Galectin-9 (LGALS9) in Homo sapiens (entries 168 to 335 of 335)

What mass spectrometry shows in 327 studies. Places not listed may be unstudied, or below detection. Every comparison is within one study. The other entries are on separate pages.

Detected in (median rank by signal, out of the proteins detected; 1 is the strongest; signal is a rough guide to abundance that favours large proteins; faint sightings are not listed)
intestinal organoid monolayers (Homo sapiens with microbial community) [#3500 of 6300 (1 study)]
endothelial cells [#2900 of 4300 (1 study)]
SD-1 cells [#3400 of 5700 (1 study)]
pancreatic neuroendocrine neoplasm [#3900 of 7000 (1 study)]
iPSC-derived endothelial cells [#3800 of 6700 (1 study)]
Ramos cells [#3800 of 6700 (2 studies, 3400 to 4300)]
OCI-AML3 cells [#3700 of 6000 (1 study)]
SK-N-BE(2) cells [#4100 of 7600 (1 study)]
dermal microvascular endothelial cells [#3800 of 6500 (1 study)]
bone marrow plasma cells [#3700 of 5900 (1 study)]
enteroids [#3800 of 6300 (1 study)]
CD8+ CAR-T cells [#3800 of 6400 (1 study)]
brain [#3500 of 5100 (1 study)]
jejunal enterocytes [#3900 of 6200 (1 study)]
MDA-MB-231 cells [#4800 of 9300 (2 studies, 3200 to 6500)]
HMy2.C1R cells [#4500 of 7700 (1 study)]
skin organoid epidermis [#4400 of 7100 (1 study)]
synovial membrane [#4500 of 7000 (1 study)]
valve interstitial cells [#4800 of 7600 (1 study)]
SU.86.86 cells [#5100 of 7900 (1 study)]
SW1463 cells [#5600 of 8600 (1 study)]
OCI-Ly1 cells [#5300 of 7900 (1 study)]
medulloblastoma [#5500 of 8200 (1 study)]
medulloblastoma tumor [#5600 of 8300 (1 study)]
LS180 cells [#6600 of 11000 (1 study)]
MDA-MB-468 cells [#7100 of 11000 (1 study)]

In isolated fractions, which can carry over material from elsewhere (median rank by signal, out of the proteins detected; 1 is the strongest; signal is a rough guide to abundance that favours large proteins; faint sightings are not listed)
KOPN-8 cells, cell surface [#42 of 2100 (1 study)]
EBV B lymphoblastoid cells, cell surface [#64 of 2700 (1 study)]
REH cells, cell surface [#70 of 2300 (1 study)]
HL-60 cells, SMA-resistant membranes [#57 of 1400 (1 study)]
TOM-1 cells, cell surface [#82 of 2300 (1 study)]
Jurkat cells, SMA-resistant membranes [#90 of 1500 (1 study)]
BEL-1 cells, cell surface [#190 of 2300 (1 study)]
dermal fibroblasts, extracellular matrix [#160 of 1400 (1 study)]
RS4;11 cells, cell surface [#240 of 2600 (1 study)]
lung, insoluble fraction [#210 of 1400 (1 study)]
SUP-B15 cells, cell surface [#300 of 2300 (1 study)]
urine, extracellular vesicles [#360 of 2700 (3 studies, 350 to 720)]
monocyte-derived macrophages, cell surface [#230 of 890 (1 study)]
P493-6 cells, membranes [#400 of 2700 (1 study)]
REH cells, nucleus [#370 of 1400 (1 study)]
KE-37 cells, centrosomes [#650 of 3000 (1 study)]
BV-173 cells, cell surface [#600 of 2500 (1 study)]
Jurkat cells, extracellular vesicles [#860 of 4100 (2 studies, 720 to 990)]
SEM cells, cell surface [#670 of 2400 (1 study)]
nasal epithelial cells, mucus [#1000 of 4000 (1 study)]
RPMI 8226 cells, cell surface [#850 of 2900 (2 studies, 700 to 1000)]

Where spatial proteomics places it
plasma membrane [THP-1 cells]
nucleus [NCI-H2009 cells]

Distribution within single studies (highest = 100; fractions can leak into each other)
haematopoietic and lymphoid cancer cell lines 100, large intestine cancer cell lines 75, pancreas cancer cell lines 49, biliary tract cancer cell lines 39, down to bone cancer cell lines 4
HBMEC/ciB cells plasma membrane 100, HBMEC/ciB cells crude membranes 57, hCMEC/D3 cells plasma membrane 8, hCMEC/D3 cells crude membranes 5
HCC1187 cells 100, HCC1954 cells 23, HCC70 cells 22, HCC1937 cells 19, down to SK-BR-3 cells 9
TOM-1 cells cell surface 100, KOPN-8 cells cell surface 100, EBV B lymphoblastoid cells cell surface 88, REH cells cell surface 80, down to SEM cells cell surface 4
SIG-M5 cells 100, ME-1 cells 77, MV4-11 cells 74, OCI-AML2 cells 56, down to ML-2 cells 3
CCRF-SB cells 100, COG-LL-355h cells 79, MHH-CALL-3 cells 79, Kasumi-10 cells 75, down to NALM-6 cells 13
HUVEC 100, iPSC-derived endothelial cells 18
Jurkat cells 100, HEK293T cells 72, SK-N-AS cells 27, CAL-33 cells 18
stromal vascular fraction 100, white adipose tissue 46
SW1990 cells 100, Panc 10.05 cells 7, HPAC cells 2
MOLM-16 cells 100, NOMO-1 cells 34, K562 cells 2
proximal colon 100, distal colon 93, terminal ileum 47

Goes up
human A431 epidermoid carcinoma cells; gefitinib (48 h) vs untreated, both with control siRNA: 1.3-fold (n=3)
human A431 epidermoid carcinoma cells; gefitinib (48 h) vs untreated, both with BCL6 siRNA: 1.3-fold (n=3)
human A549 cells; influenza A virus infection (18 h) vs mock: 5.1-fold (n=3)
extracellular vesicles isolated from human amniotic fluid; term vs second trimester gestation: 2.1-fold (n=6)
cultured human aortic endothelial cells; interferon gamma vs untreated: 7.4-fold (n=2)
primary B cells isolated from human peripheral blood and cultured; EBV infection (4 days) vs uninfected: 2.1-fold (n=3)
primary B cells isolated from human peripheral blood and cultured; EBV infection (7 days) vs uninfected: 1.9-fold (n=3)
primary B cells isolated from human peripheral blood and cultured; EBV infection (14 days) vs uninfected: 1.8-fold (n=3)
primary B cells isolated from human peripheral blood and cultured; EBV infection (28 days) vs uninfected: 2.1-fold (n=3)
cultured human brain endothelial cells; interferon gamma vs untreated: 5.8-fold (n=3)
primary human brain microvascular endothelial cells expanded in culture; 100 µM paraquat (24 h) vs untreated: 2.2-fold (n=3)
surgically resected breast tissue from patients with triple-negative breast cancer; triple-negative breast tumor vs matched adjacent non-tumor tissue: 1.9-fold (n=9)
human Caco-2 cells; TNFa-mix vs untreated: quantified only in TNFa-mix (n=6)
human Calu-3 lung adenocarcinoma cells; ancestral SARS-CoV-2 (3 days) vs UV-inactivated ancestral virus: 3.7-fold (n=3)
human Calu-3 lung adenocarcinoma cells; ancestral SARS-CoV-2 (3 days) vs not infected: 3.3-fold (n=3)
human Calu-3 lung adenocarcinoma cells; alpha variant SARS-CoV-2 (3 days) vs not infected: 2.6-fold (n=3)
human Calu-3 lung adenocarcinoma cells; ancestral SARS-CoV-2 (7 days) vs UV-inactivated ancestral virus: 2.5-fold (n=3); this study has 2 more such comparisons
primary human CD4 T cells; 100 U interferon-beta vs vehicle at time point 7: 4-fold (n=4)
primary human CD4 T cells; 1000 U interferon-beta vs vehicle at time point 7: 3.9-fold (n=4)
brain microvessels isolated from post-mortem human cortex; development group (neonates and infants) vs children and adults: 2.8-fold (n=10)
human CHLA-10 Ewing sarcoma cells with doxycycline-inducible EWSR1-FLI1 shRNA; doxycycline-induced EWSR1-FLI1 knockdown vs untreated: 2-fold (n=3)
pan-cytokeratin-positive keratinocytes laser-microdissected from FFPE skin biopsies of people; toxic epidermal necrolysis vs healthy skin: quantified only in TEN (n=5)
human GSC456 glioblastoma stem cells; YRDC knockdown vs control knockdown, both in high threonine medium: 1.3-fold (n=4)
human HAP1 cells; USP18 knockout vs wild type, both treated with IFN: quantified only in KO + IFN (n=3)
human HAP1 cells; IFNα2a vs untreated, in USP18 knockout: quantified only in KO + IFN (n=3)
human HFF-1 foreskin fibroblasts; HCMV infection (48 h) vs mock, in wild-type cells: quantified only in WT HCMV 48h (n=4)
human HFF-1 foreskin fibroblasts; HCMV infection (72 h) vs mock, in wild-type cells: quantified only in WT HCMV 72h (n=4)
human HFF-1 foreskin fibroblasts; HCMV infection (48 h) vs mock, in ZAP knockout cells: quantified only in KO HCMV 48h (n=4)
human HFF-1 foreskin fibroblasts; HCMV infection (72 h) vs mock, in ZAP knockout cells: quantified only in KO HCMV 72h (n=4)
human HL-60 acute myeloid leukemia cells; venetoclax-azacitidine resistant subline vs parental: 2-fold (n=4)
cultured human umbilical vein endothelial cells; interferon gamma vs untreated: 5.4-fold (n=3)
infrarenal abdominal aorta tissue from human adults; aneurysm tissue without thrombus vs control aorta: 3.8-fold (n=5)
small extracellular vesicles from the supernatant of human iPSC-derived astrocytes; TNFα and IL-1β stimulation (7 days) vs unstimulated: quantified only in TNFα+IL-1β D7 (n=5)
human iPSC-derived endothelial cells vs human induced pluripotent stem cells; iPSC-derived endothelial cells (day 21) vs undifferentiated iPSCs: quantified only in iEC (n=3)
human jejunal enteroids derived from adult stem cells; basal-out suspension culture vs Matrigel culture, both in differentiation medium for 6 days: 6.8-fold (n=4)
human jejunal enteroids derived from adult stem cells; apical-out suspension culture vs Matrigel culture, both in differentiation medium for 6 days: 1.8-fold (n=4)
human JeKo-1 mantle cell lymphoma cells with CRISPR activation; CTL019 CAR-T cells (3 days) vs no CAR-T cells, non-targeting control: 4-fold (n=3)
formalin-fixed paraffin-embedded liver tissue from patients with hepatocellular carcinoma; lymphocyte-rich hepatocellular carcinoma vs adjacent normal tissue: 2.8-fold (n=13)
cultured human liver endothelial cells; interferon gamma vs untreated: 4.9-fold (n=3)
cultured human lung microvascular endothelial cells; TNF (24 h) vs untreated: 2.2-fold (n=3)
monocyte-derived myeloid cells from healthy human blood donors vs monocytes from healthy human blood donors; M1 macrophages vs monocytes: 5.7-fold (n=3)
monocyte-derived myeloid cells from healthy human blood donors vs monocytes from healthy human blood donors; M2 macrophages vs monocytes: 5.7-fold (n=3)
human MDA-MB-231 breast cancer cells; palbociclib (7 days) vs DMSO, in serum-containing medium: 2.9-fold (n=2)
human MDA-MB-231 breast cancer cells; palbociclib (7 days) vs DMSO, serum-free medium for the last 24 h: 2.7-fold (n=3)
primary human nasal epithelial cells differentiated at air-liquid interface; SARS-CoV-2 infection (72 h) vs mock infection: 1.8-fold (n=6)
human NCI-H1944 lung adenocarcinoma cells; IFN-γ (24 h) vs no IFN-γ, both with negative control siRNA: 2.6-fold (n=3)
human NCI-H1944 lung adenocarcinoma cells; IFN-γ (48 h) vs no IFN-γ, both with negative control siRNA: 1.6-fold (n=3)
human NCI-H1944 lung adenocarcinoma cells; IFN-γ (24 h) vs no IFN-γ, both with PTP4A1 siRNA: 2.7-fold (n=3)
human NCI-H1944 lung adenocarcinoma cells; IFN-γ (48 h) vs no IFN-γ, both with PTP4A1 siRNA: 1.9-fold (n=3)
formalin-fixed paraffin-embedded pancreas tissue from people; pancreatic ductal adenocarcinoma vs normal: 3.8-fold (n=9)
human PaTu-8902 pancreatic cancer cells; 5 uM brequinar (24 h) vs DMSO: 1.4-fold (n=3)
human PaTu-8902 pancreatic cancer cells; 500 nM brequinar (7 days) vs DMSO: 5.2-fold (n=3)
human PaTu-8902 pancreatic cancer cells; 5 uM brequinar (7 days) vs DMSO: 2.2-fold (n=3)
laser-microdissected cells from formalin-fixed prostate tissue of a patient with signet ring cell carcinoma; signet ring carcinoma cells vs non-cancerous epithelial cells: 3.1-fold (n=3)
full-thickness skin biopsies from leg wounds of healthy older adults; 2 days after wounding vs 1 day after wounding: 1.5-fold (n=14)
full-thickness skin biopsies from leg wounds of healthy older adults; 7 days after wounding vs 1 day after wounding: 2.2-fold (n=14)
human SW620 colorectal adenocarcinoma cells vs human SW480 colorectal adenocarcinoma cells; SW620 vs SW480 cells: 1.4-fold (n=3)
human SW620 colorectal adenocarcinoma cells expressing HLA-A*03:01; chemotherapy vs DMSO: 1.8-fold (n=3)
post-mortem middle temporal lobe grey matter from human donors; early-onset Alzheimer's disease vs age-matched cognitively unimpaired younger controls: 1.6-fold (n=11)
post-mortem middle temporal lobe grey matter from human donors; late-onset Alzheimer's disease vs age-matched cognitively unimpaired older controls: 1.8-fold (n=31)
human THP-1 monocytic cells; interferon alpha (10 ng/mL, 16 h) vs untreated: 1.4-fold (n=3)
PMA-differentiated human THP-1 macrophages vs human THP-1 cells; PMA-differentiated M0 macrophages vs undifferentiated THP-1 monocytes: 2.8-fold (n=3)
PMA-differentiated human THP-1 macrophages; M1-like polarization (IFN-gamma + LPS) vs M0 macrophages: 1.6-fold (n=3)
human umbilical vein endothelial cells (HUVEC) cultured under flow or static conditions; laminar shear stress vs static: 2.6-fold (n=4)
human umbilical vein endothelial cells (HUVEC) cultured under flow or static conditions; laminar vs oscillatory shear stress: 4-fold (n=4)
tissue-engineered human veins; reconditioning with whole blood vs decellularized: 2.1-fold (n=15)

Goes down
primary chronic lymphocytic leukemia B cells from peripheral blood of patients, cultured ex vivo; 96 h after BCR stimulation vs before stimulation: 2.2-fold (n=6)
laser-microdissected epithelial cells from human fallopian tube lesions and high-grade serous carcinoma; STIL vs FOXJ1-negative epithelium: 2.6-fold (n=8)
laser-microdissected epithelial cells from human fallopian tube lesions and high-grade serous carcinoma; invasive carcinoma vs FOXJ1-negative epithelium: 2.6-fold (n=6)
human HCCLM3 hepatocellular carcinoma cells; TGFB1 (10 ng/mL, 48 h) vs untreated: 1.6-fold (n=3)
human HL-60 clone 15 cells; sodium butyrate (0.5 mM, 5 days) vs undifferentiated: 1.7-fold (n=4)
human HL-60 clone 15 cells; sodium butyrate plus IL-5 (5 days) vs undifferentiated: 1.6-fold (n=4)
macrophages differentiated from human induced pluripotent stem cells; IFNγ plus LPS (48 h) vs untreated: 1.6-fold (n=3)
human K562 chronic myeloid leukemia cells and their imatinib-resistant derivative ImR; imatinib-resistant ImR vs parental K562, both drug-free: 6.3-fold (n=4)
fresh-frozen tumour tissue from patients with liver or bile duct cancers; hepatocellular carcinoma vs intrahepatic cholangiocarcinoma on normal liver: 2-fold (n=6)
laser-microdissected cells from FFPE lymph node tissue of a patient with composite lymphoma; classical Hodgkin lymphoma cells vs germinal centre B cells: 2.7-fold (n=4, technical repeats)
surface proteins of human monocyte-derived macrophages differentiated in culture from CD14+ blood monocytes; interferon gamma (M1 polarisation) vs M-CSF-only control: 1.9-fold (n=2)
primary human monocyte-derived macrophages differentiated in vitro from blood CD14+ monocytes; M2a (M-CSF, then IL-4 and IL-13) vs M1 (GM-CSF, then LPS and IFN-γ): 2.9-fold (n=4)
primary human monocyte-derived macrophages differentiated in vitro from blood CD14+ monocytes; M2c (M-CSF, then IL-10) vs M1 (GM-CSF, then LPS and IFN-γ): 2.7-fold (n=4)
in vitro differentiated human SGBS adipocytes; rosiglitazone vs DMSO (8 days): 2.5-fold (n=3)
in vitro differentiated human SGBS adipocytes; 10 µM TBBPA vs DMSO (8 days): quantified only in DMSO 8 days (n=4)
in vitro differentiated human SGBS adipocytes; 10 µM TCBPA vs DMSO (8 days): 3.2-fold (n=4)
in vitro differentiated human SGBS adipocytes; 10 µM TCBPS vs DMSO (8 days): 2.5-fold (n=4)
sonicate fluid from arthroplasty components removed at revision surgery from people; periprosthetic joint infection vs non-infectious arthroplasty failure: 2.5-fold (n=24)
in vitro stimulated primary human T cells; chronic vs acute stimulation at day 6: 13-fold (n=3)
in vitro stimulated primary human T cells; chronic vs acute stimulation at day 8: 8.1-fold (n=3)
urine of adult people; CKD stage 5 vs CKD stage 1: 9.3-fold (n=9)

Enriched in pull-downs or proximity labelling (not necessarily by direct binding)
streptavidin pull-downs of surface proximity-biotinylated proteins from human BLM melanoma cells; anti-PD-L1 proximity biotinylation pull-down vs IgG1 isotype control: 5-fold (n=3)
anti-galectin-9 immunoprecipitates from human monocyte-derived dendritic cells vs anti-IgG isotype control immunoprecipitates from human monocyte-derived dendritic cells; galectin-9 IP vs isotype IgG IP: 380-fold (n=3)
anti-EVI1 immunoprecipitates from nuclear lysates of human MUTZ3 cells vs IgG control immunoprecipitates from nuclear lysates of human MUTZ3 cells; EVI1 IP vs IgG IP, in 4x PLASS control cells: quantified only in EVI1 IP PLASS (n=3)
anti-EVI1 immunoprecipitates from nuclear lysates of human MUTZ3 cells vs IgG control immunoprecipitates from nuclear lysates of human MUTZ3 cells; EVI1 IP vs IgG IP, in 4x PLDLS cells: quantified only in EVI1 IP PLDLS (n=3)
anti-mesothelin immunoprecipitates from human NOMO-1 acute myeloid leukemia cells; MSLN immunoprecipitation in wild-type vs MSLN knockout cells: 5.3-fold (n=5)
KMT2A-rearranged B-cell precursor acute lymphoblastic leukemia patient-derived xenograft cells isolated from spleens of NSG mice; surface biotinylation pull-down vs non-biotinylated control: 6.4-fold (n=11)
SMANTIS antisense-oligonucleotide pull-downs from UV-crosslinked human THP-1 monocytic cells; SMANTIS pulldown in NTC cells vs SMANTIS knockout cells: 2.4-fold (n=4)

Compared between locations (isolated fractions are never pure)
Homo sapiens CD4+ T cells; membrane/organelle fraction vs cytosol, resting cells: 2.4-fold higher (n=3)
Homo sapiens; CD8+ T cells vs B cells: quantified only in B cells (n=4)
laser-capture microdissected formalin-fixed lung tissue from humans; epithelium overlying fibroblastic foci vs IPF alveoli: 2.2-fold higher (n=11)
laser-microdissected epithelial cells from human fallopian tube lesions and high-grade serous carcinoma; FOXJ1-positive vs FOXJ1-negative epithelium: 2.3-fold lower (n=25)
laser-capture microdissected formalin-fixed lung tissue from humans; fibroblastic foci vs IPF alveoli: 7.4-fold lower (n=12)
Homo sapiens HBMEC/ciB cells; plasma membrane vs crude membrane in HBMEC/ciB cells: 1.6-fold higher (n=3)
Homo sapiens plasma membrane; HBMEC/ciB vs hCMEC/D3 plasma membrane: 13-fold higher (n=3)
Homo sapiens; immortalized HCMEC/D3 cells vs primary HBMVEC: 12-fold lower (n=3)
Homo sapiens; HUVECs vs iPSCs: quantified only in HUVEC (n=3)
Homo sapiens; liver sinusoidal endothelial cells vs hepatocytes: 7.1-fold higher (n=3)
Homo sapiens; monocytes vs CD8+ T cells: quantified only in Monocytes (n=4)
Homo sapiens cell surface; RS4;11 B-ALL cells vs EBV B lymphoblastoid cells: 4.3-fold lower (n=3)
Homo sapiens; whole adipose tissue vs stromal vascular fraction: 2.2-fold lower (n=7)